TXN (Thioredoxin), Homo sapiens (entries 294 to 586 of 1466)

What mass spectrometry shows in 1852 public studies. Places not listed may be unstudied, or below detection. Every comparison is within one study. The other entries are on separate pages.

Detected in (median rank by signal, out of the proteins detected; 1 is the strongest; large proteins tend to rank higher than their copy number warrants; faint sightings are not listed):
C1R cells [no. 120 of 2200 (1 study)]
KG-1 cells [no. 190 of 6000 (1 study)]
JeKo-1 cells [no. 180 of 5500 (1 study)]
MelJuSo cells [no. 170 of 5000 (2 studies, 40 to 310)]
AML cells [no. 190 of 5800 (4 studies, 100 to 1100)]
SW480 cells [no. 200 of 6500 (9 studies, middle half 85 to 350)]
granulosa cells [no. 160 of 4000 (4 studies, 17 to 620)]
ovarian tumor [no. 210 of 7300 (3 studies, 120 to 330)]
skeletal muscle interstitial fluid [no. 48 of 380 (1 study)]
trophectoderm-like cells [no. 230 of 8600 (1 study)]
SIG-M5 cells [no. 190 of 5800 (1 study)]
NUGC cells [no. 120 of 2200 (1 study)]
Mono-Mac-6 cells [no. 190 of 6000 (1 study)]
N/TERT keratinocytes [no. 170 of 4700 (1 study)]
colon mucosa [no. 150 of 3700 (4 studies, 100 to 250)]
CD8+ T cell clones [no. 130 of 2800 (1 study)]
3D intestinal model (Homo sapiens with Entamoeba histolytica) [no. 89 of 1200 (1 study)]
thrombus [no. 120 of 2300 (1 study)]
LN-18 cells [no. 120 of 2300 (1 study)]
neuroepithelial stem cells [no. 140 of 3200 (1 study)]
MM6 cells [no. 200 of 5900 (1 study)]
umbilical vein endothelial cells [no. 160 of 4100 (6 studies, 81 to 250)]
3D intestinal model [no. 84 of 1100 (1 study)]
WaGa cells (Homo sapiens with Merkel cell polyomavirus) [no. 170 of 4200 (1 study)]
pancreatic ductal adenocarcinoma xenograft (Homo sapiens with Mus musculus) [no. 140 of 2800 (1 study)]
MV4-11 cells [no. 210 of 6300 (6 studies, 63 to 480)]
monocyte-derived macrophages [no. 150 of 3400 (11 studies, middle half 72 to 250)]
aortic valve [no. 160 of 3800 (1 study)]
HPDE cells [no. 130 of 2500 (1 study)]
pluripotent stem cell-derived neurons [no. 170 of 4100 (1 study)]
BE(2)-C cells [no. 190 of 5400 (2 studies, 100 to 280)]
fibroblasts (Homo sapiens with Murine respirovirus) [no. 230 of 7300 (1 study)]
SKM-1 cells [no. 210 of 6000 (1 study)]
Huh7 cells [no. 220 of 6500 (14 studies, middle half 140 to 420)]
pancreatic stellate cells [no. 140 of 2600 (2 studies, 75 to 200)]
SW620 cells [no. 190 of 5000 (6 studies, 47 to 610)]
epidermis [no. 100 of 1400 (6 studies, 40 to 390)]
PeTa cells [no. 160 of 3700 (1 study)]
bone marrow reticulocytes [no. 110 of 1700 (1 study)]
jejunum [no. 35 of 160 (1 study)]
U251 cells [no. 200 of 5400 (3 studies, 120 to 270)]
PANC-1 cells [no. 170 of 3800 (8 studies, middle half 130 to 230)]
red blood cells [no. 60 of 480 (8 studies, middle half 42 to 110)]
AC16 cells (Homo sapiens with Severe acute respiratory syndrome coronavirus 2) [no. 180 of 4400 (1 study)]
CD8+ CAR-T cells [no. 220 of 6400 (1 study)]
HMEC-1 cells [no. 160 of 3300 (1 study)]
coronary artery endothelial cells [no. 170 of 3900 (4 studies, 70 to 970)]
anterior lens capsule [no. 210 of 5500 (1 study)]
UT-7 cells [no. 220 of 5900 (1 study)]
bone marrow leukemic blasts [no. 130 of 2200 (1 study)]
ECRF24 cells [no. 160 of 3300 (1 study)]
exocrine pancreas [no. 210 of 5800 (2 studies, 69 to 360)]
HCA2 fibroblasts [no. 120 of 2000 (1 study)]
HCT116 cells [no. 200 of 5100 (34 studies, middle half 120 to 320)]
Expi293F cells [no. 160 of 3400 (1 study)]
lung tumor [no. 200 of 4700 (5 studies, 75 to 1300)]
melanoma [no. 240 of 7300 (3 studies, 150 to 640)]
MDA-MB-231 cells [no. 180 of 4200 (39 studies, middle half 74 to 360)]
SCC61 cells [no. 160 of 3300 (1 study)]
saliva (microbial community with Homo sapiens) [no. 100 of 1200 (2 studies, 46 to 160)]
tumor pericytes [no. 210 of 5600 (1 study)]
bronchoalveolar lavage fluid [no. 120 of 1800 (5 studies, 25 to 2400)]
blood outgrowth endothelial cells [no. 260 of 8300 (1 study)]
liver endothelial cells [no. 270 of 8400 (1 study)]
skin mast cells [no. 160 of 2900 (1 study)]
OCI-AML3 cells [no. 190 of 4300 (3 studies, 150 to 960)]
HMC3 cells [no. 260 of 8100 (2 studies, 110 to 420)]
WM239A cells [no. 250 of 7200 (1 study)]
small intestine epithelium [no. 88 of 890 (1 study)]
ileal surface epithelium [no. 96 of 1100 (1 study)]
T-REx-293 cells [no. 250 of 7100 (2 studies, 180 to 320)]
PL-21 cells [no. 220 of 5700 (1 study)]
OMM2.5 cells [no. 170 of 3400 (1 study)]
intestinal epithelial cell monolayers [no. 220 of 5500 (1 study)]
gastric tumor stroma [no. 120 of 1500 (1 study)]
dental plaque (microbial community with Homo sapiens) [no. 150 of 2500 (1 study)]
THP-1 cells [no. 200 of 4400 (17 studies, middle half 160 to 360)]
iPSC-derived endothelial cells [no. 250 of 6700 (1 study)]
MOLM-13 cells [no. 210 of 4800 (4 studies, 77 to 530)]
pancreatic β-like cell spheroids [no. 150 of 2400 (1 study)]
LM3 cells [no. 220 of 5300 (1 study)]
frontal lobe [no. 160 of 3000 (1 study)]
dorsolateral prefrontal cortex [no. 160 of 2800 (1 study)]
small airway [no. 160 of 2600 (1 study)]
HFF-1 cells (Homo sapiens with Human betaherpesvirus 5) [no. 220 of 5100 (1 study)]
HD-MB03 cells [no. 200 of 4300 (2 studies, 170 to 240)]
Ramos cells [no. 210 of 4500 (5 studies, 20 to 240)]
Huh7 cells (Homo sapiens with Poliovirus) [no. 130 of 1800 (1 study)]
low-density neutrophils [no. 180 of 3200 (1 study)]
ovary [no. 190 of 3600 (2 studies, 180 to 190)]
dermal lymphatic endothelial cells [no. 210 of 4600 (1 study)]
naive B cells [no. 180 of 3300 (2 studies, 20 to 340)]
bone marrow stromal stem cells [no. 190 of 3700 (1 study)]
MOLT-4 cells [no. 240 of 5600 (2 studies, 140 to 330)]
diffuse intrinsic pontine glioma cells [no. 160 of 2600 (1 study)]
epithelial cells [no. 170 of 2900 (1 study)]
A2780 cells [no. 250 of 6100 (4 studies, 150 to 450)]
LNCaP AI cells [no. 270 of 6700 (1 study)]
NCI-H1650 cells [no. 190 of 3300 (1 study)]
lung endothelial cells [no. 300 of 8500 (1 study)]
MCF7 cells [no. 210 of 4100 (38 studies, middle half 64 to 510)]
blood neutrophils [no. 200 of 3500 (10 studies, middle half 160 to 240)]
CD34+ hematopoietic stem/progenitor cells [no. 280 of 7000 (1 study)]
pelvis bone marrow [no. 250 of 5500 (1 study)]
WPMY-1 cells [no. 180 of 3100 (1 study)]
gastric tumor tissue [no. 130 of 1500 (1 study)]
H441 cells [no. 290 of 7600 (3 studies, 91 to 420)]
vertebra bone marrow [no. 250 of 5400 (1 study)]
H4 cells [no. 240 of 5100 (1 study)]
OE33 cells [no. 230 of 4600 (2 studies, 200 to 260)]
gingival crevicular fluid [no. 100 of 880 (1 study)]
brain endothelial cells [no. 320 of 8500 (1 study)]
tear fluid and conjunctival cells [no. 110 of 1100 (1 study)]
lung alveoli [no. 140 of 1700 (1 study)]
HUVEC-CS cells [no. 270 of 5900 (1 study)]
fibroblastic foci [no. 160 of 2000 (2 studies, 140 to 170)]
ACHN cells [no. 200 of 3400 (1 study)]
SCaBER cells [no. 260 of 5400 (1 study)]
HK-2 cells (Homo sapiens with Severe acute respiratory syndrome coronavirus 2) [no. 230 of 4300 (1 study)]
inner foreskin [no. 84 of 580 (1 study)]
induced neurons [no. 270 of 5900 (5 studies, 120 to 3800)]
iPSC-derived midbrain progenitor cells [no. 290 of 6700 (1 study)]
LOUCY cells [no. 210 of 3600 (1 study)]
Huh7 cells (Homo sapiens with Zika virus) [no. 150 of 1800 (1 study)]
NCI-H23 cells [no. 260 of 5400 (2 studies, 200 to 330)]
skin epidermis [no. 55 of 240 (1 study)]
HPNE cells [no. 180 of 2600 (2 studies, 170 to 200)]
patient-derived glioblastoma cells [no. 230 of 4100 (1 study)]
bone marrow [no. 220 of 3800 (2 studies, 100 to 340)]
SK-MEL-28 cells [no. 300 of 7000 (2 studies, 220 to 380)]
PC-3 cells [no. 280 of 5800 (10 studies, middle half 120 to 520)]
HSB-2 cells [no. 210 of 3300 (1 study)]
myocardium [no. 190 of 2800 (1 study)]
ALL-SIL cells [no. 210 of 3300 (1 study)]
SQ20B cells [no. 210 of 3200 (1 study)]
SUP-T1 cells [no. 190 of 2700 (2 studies, 69 to 310)]
iPSC-derived macrophages [no. 250 of 4500 (4 studies, 160 to 1500)]
alveoli [no. 140 of 1400 (1 study)]
kidney endothelial cells [no. 340 of 8500 (1 study)]
RS4;11 cells [no. 280 of 5800 (1 study)]
epiretinal membrane [no. 130 of 1200 (1 study)]
outer foreskin [no. 92 of 600 (1 study)]
SiHa cells [no. 140 of 1400 (1 study)]
subcutaneous adipose tissue [no. 210 of 3100 (4 studies, 190 to 450)]
HL-60 cells [no. 250 of 4600 (6 studies, 140 to 1500)]
SUIT-2 cells [no. 180 of 2300 (2 studies, 160 to 200)]
olfactory mucosa [no. 220 of 3300 (1 study)]
melanoma tumor [no. 200 of 2700 (1 study)]
thyroid gland [no. 240 of 4000 (3 studies, 160 to 630)]
left ventricle myocardium [no. 200 of 2700 (3 studies, 140 to 1600)]
sputum [no. 120 of 960 (5 studies, 55 to 220)]
high-grade glioma [no. 220 of 3500 (2 studies, 210 to 240)]
right ventricle myocardium [no. 200 of 2600 (1 study)]
CCRF-CEM cells [no. 230 of 3600 (1 study)]
HFFF2 cells (Homo sapiens with Human betaherpesvirus 5) [no. 320 of 6800 (1 study)]
skin [no. 160 of 1800 (17 studies, middle half 100 to 200)]
SGBS preadipocytes [no. 200 of 2600 (1 study)]
esophagus [no. 200 of 2800 (6 studies, 30 to 510)]
CFPAC-1 cells [no. 180 of 2200 (2 studies, 170 to 200)]
induced regulatory T cells [no. 230 of 3500 (1 study)]
femoral artery [no. 240 of 3600 (1 study)]
HUVEC [no. 300 of 6000 (7 studies, 85 to 1000)]
T24 cells [no. 260 of 4400 (4 studies, 78 to 940)]
epithelium overlying fibroblastic foci [no. 200 of 2500 (1 study)]
A549 cells (Homo sapiens with Human adenovirus C serotype 5) [no. 290 of 5600 (1 study)]
THP-1 cells (Homo sapiens with Semliki Forest virus) [no. 280 of 4900 (1 study)]
metastatic pancreatic ductal adenocarcinoma tumor [no. 330 of 7000 (1 study)]
HCC827 cells [no. 260 of 4500 (2 studies, 97 to 430)]
luminal progenitor cells [no. 300 of 5800 (1 study)]
KARPAS-45 cells [no. 230 of 3400 (1 study)]
HFFF-TERT fibroblasts [no. 330 of 6900 (2 studies, 150 to 510)]
HT-1080 cells [no. 280 of 5000 (5 studies, 91 to 850)]
monocytes [no. 220 of 2900 (4 studies, 88 to 570)]
SK-N-BE(2) cells (Homo sapiens with Human alphaherpesvirus 3) [no. 300 of 5600 (1 study)]
memory T cells [no. 300 of 5500 (1 study)]
MRC-5 cells (Homo sapiens with Simian adenovirus Y25 with Severe acute respiratory syndrome coronavirus 2) [no. 310 of 5900 (1 study)]
NT2-D1 cells [no. 280 of 4800 (1 study)]
HFFF2 cells [no. 330 of 6700 (1 study)]
colon [no. 200 of 2500 (10 studies, middle half 120 to 290)]
cardiac endothelial cells [no. 370 of 8400 (1 study)]
aortic endothelial cells [no. 320 of 6100 (2 studies, 310 to 330)]
KMS-34 cells [no. 280 of 4700 (1 study)]
articular chondrocytes [no. 260 of 4000 (2 studies, 110 to 400)]
cardiac fibroblasts [no. 230 of 3200 (2 studies, 54 to 410)]
interventricular septum [no. 300 of 5400 (1 study)]
infrarenal aorta [no. 200 of 2300 (1 study)]
colon submucosa/wall [no. 230 of 3000 (1 study)]
prostate [no. 210 of 2500 (5 studies, 160 to 360)]
HFFF-TERT fibroblasts (Homo sapiens with Vaccinia virus) [no. 350 of 6900 (2 studies, 160 to 540)]
ME-1 cells [no. 320 of 5800 (1 study)]
thoracic aorta [no. 350 of 6800 (1 study)]
MOLT-16 cells [no. 240 of 3400 (1 study)]
cervical squamous cell carcinoma cells [no. 340 of 6300 (1 study)]
iPSC-derived astrocytes (Homo sapiens with JC polyomavirus) [no. 370 of 7600 (1 study)]
neural progenitor cells [no. 330 of 5700 (5 studies, 140 to 540)]
H292 cells [no. 180 of 1700 (1 study)]
HAP1 cells [no. 360 of 7000 (12 studies, middle half 190 to 970)]
hepatic stellate cells [no. 340 of 6400 (1 study)]
kidney tubulointerstitium [no. 360 of 6800 (1 study)]
liver [no. 300 of 4700 (21 studies, middle half 250 to 360)]
CD4+ CAR-T cells [no. 310 of 5100 (1 study)]
SNU-423 cells [no. 350 of 6600 (1 study)]
HepAD38 cells [no. 290 of 4400 (1 study)]
THP-1 macrophages (Homo sapiens with Vaccinia virus) [no. 370 of 7200 (1 study)]
fibroblasts [no. 330 of 5700 (6 studies, 110 to 590)]
KM12SM cells [no. 360 of 6700 (1 study)]
neuroblastoma cells [no. 230 of 2700 (2 studies, 66 to 390)]
type 1 skeletal muscle fibers [no. 190 of 1900 (1 study)]
embryo [no. 150 of 1200 (1 study)]
soleus muscle [no. 300 of 4700 (2 studies, 210 to 390)]
hepatocytes [no. 260 of 3500 (7 studies, 37 to 670)]
germinal vesicle oocytes [no. 340 of 6000 (1 study)]
skull [no. 290 of 4200 (2 studies, 120 to 460)]
bone marrow plasma cells [no. 320 of 4900 (2 studies, 26 to 600)]
Purkinje cells [no. 260 of 3400 (1 study)]
MKN cells [no. 210 of 2200 (1 study)]
JSQ-3 cells [no. 260 of 3300 (1 study)]
leukocytes [no. 140 of 880 (1 study)]
rectal cancer [no. 290 of 4000 (1 study)]
valve interstitial cells [no. 400 of 7600 (1 study)]
LN-229 cells [no. 200 of 2000 (2 studies, 45 to 360)]
SK-HEP-1 cells [no. 280 of 3600 (1 study)]
hair shaft [no. 96 of 440 (2 studies, 86 to 110)]
2102Ep cells [no. 260 of 3200 (1 study)]
cerebral organoids [no. 340 of 5400 (9 studies, middle half 280 to 870)]
type 2 skeletal muscle fibers [no. 200 of 1900 (1 study)]
pleura [no. 340 of 5500 (1 study)]
upper respiratory tract swabs (Homo sapiens with Severe acute respiratory syndrome coronavirus 2) [no. 160 of 1200 (1 study)]
semen [no. 170 of 1300 (2 studies, 68 to 260)]
lung airway cells [no. 180 of 1500 (1 study)]
2-cell embryo [no. 370 of 6100 (1 study)]
astrocytes (Homo sapiens with Severe acute respiratory syndrome coronavirus 2) [no. 350 of 5600 (1 study)]
HEL92.1.7 cells [no. 360 of 5800 (1 study)]
lymph node perfusate [no. 180 of 1500 (1 study)]
mature scar [no. 180 of 1400 (1 study)]
medulloblastoma [no. 420 of 7700 (2 studies, 320 to 520)]
anus [no. 240 of 2600 (1 study)]
cultured cancer cells [no. 440 of 8300 (1 study)]
iPSC-derived microglia [no. 330 of 4800 (4 studies, 83 to 680)]
SET-2 cells [no. 370 of 5900 (1 study)]
HSC-6 cells [no. 270 of 3200 (1 study)]
H9 embryonic stem cells [no. 320 of 4600 (1 study)]
kidney [no. 250 of 2700 (10 studies, middle half 150 to 410)]
T2 cells [no. 330 of 4700 (1 study)]
U1 cells (Homo sapiens with Human immunodeficiency virus 1) [no. 390 of 6400 (1 study)]
22Rv1 cells [no. 350 of 5100 (9 studies, middle half 110 to 710)]
Calu-3 cells (Homo sapiens with Severe acute respiratory syndrome coronavirus 2) [no. 420 of 7400 (4 studies, 56 to 1400)]
substantia nigra [no. 340 of 4800 (3 studies, 130 to 1000)]
TIG-3 cells [no. 400 of 6700 (1 study)]
hippocampal graft (Homo sapiens with Mus musculus) [no. 430 of 7600 (1 study)]
NLF cells [no. 300 of 3600 (1 study)]
oral squamous cell carcinoma tissue [no. 200 of 1700 (1 study)]
nasopharyngeal swab (Homo sapiens with Severe acute respiratory syndrome coronavirus 2) [no. 50 of 100 (1 study)]
HCCLM3 cells [no. 380 of 5800 (1 study)]
skeletal muscle fibers [no. 230 of 2200 (7 studies, 46 to 550)]
CD8+ T cells [no. 250 of 2400 (4 studies, 52 to 700)]
lung microvascular endothelial cells [no. 340 of 4600 (1 study)]
breast tumor [no. 310 of 3700 (8 studies, middle half 260 to 570)]
293T cells [no. 370 of 5400 (2 studies, 94 to 660)]
MDA-MB-468 cells [no. 380 of 5600 (5 studies, 150 to 930)]
liver spheroids [no. 310 of 3700 (2 studies, 200 to 420)]
amniotic fluid cells [no. 220 of 1800 (3 studies, 180 to 280)]
lung [no. 290 of 3100 (9 studies, middle half 250 to 420)]
tonsil [no. 310 of 3600 (2 studies, 190 to 440)]
blood [no. 160 of 950 (3 studies, 54 to 590)]
mural thrombus [no. 220 of 1700 (1 study)]
MEL202 R625G-DEG cells [no. 470 of 7900 (1 study)]
P12-ICHIKAWA cells [no. 300 of 3300 (1 study)]
oral squamous cell carcinoma [no. 360 of 4600 (1 study)]
exocrine pancreas parenchyma [no. 260 of 2500 (1 study)]
kidney tubular epithelial cells [no. 510 of 9200 (1 study)]
primary hepatocytes [no. 370 of 4900 (3 studies, 73 to 590)]
induced pluripotent stem cells [no. 440 of 6700 (19 studies, middle half 280 to 860)]
SEM cells [no. 480 of 8100 (1 study)]
urinary bladder [no. 300 of 3100 (2 studies, 270 to 320)]
glioblastoma [no. 320 of 3400 (8 studies, middle half 110 to 500)]
neural stem cells [no. 500 of 8400 (2 studies, 140 to 850)]
prostate cancer organoids [no. 460 of 7100 (1 study)]
1321N1 cells [no. 560 of 11000 (1 study)]
dentate gyrus [no. 380 of 4900 (1 study)]
glioma stem cells [no. 460 of 7000 (3 studies, 150 to 600)]
dental pulp [no. 160 of 870 (1 study)]
adipose tissue mast cells [no. 300 of 3000 (1 study)]
platelets [no. 310 of 3100 (7 studies, 120 to 500)]
cerebral cortex [no. 380 of 4600 (6 studies, 270 to 760)]
HPB-ALL cells [no. 320 of 3200 (1 study)]
SH-SY5Y cells [no. 470 of 7100 (15 studies, middle half 270 to 750)]
EA.hy926 cells [no. 500 of 7900 (2 studies, 72 to 930)]
DKFZ-BT40 cells [no. 420 of 5600 (1 study)]
HFFF-TERT fibroblasts (Homo sapiens with Human betaherpesvirus 5) [no. 470 of 7000 (2 studies, 200 to 750)]
brain organoids (Homo sapiens with Oropouche virus) [no. 410 of 5200 (1 study)]
white blood cells [no. 260 of 2100 (2 studies, 94 to 430)]
cortical neurons [no. 260 of 2200 (1 study)]